**Mesocricetus auratus Plbd2 – Phospholipase B-like**

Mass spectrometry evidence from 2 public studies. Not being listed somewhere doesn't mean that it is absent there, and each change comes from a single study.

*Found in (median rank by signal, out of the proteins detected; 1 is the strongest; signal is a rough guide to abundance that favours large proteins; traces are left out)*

BHK-21 cells [rank 1600 of 7000 (1 study)]
inferior colliculus [rank 2900 of 5000 (1 study)]

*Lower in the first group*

4 °C cold exposure vs 37 °C [hamster BHK-21 fibroblast cells]: 1.5× (n=4)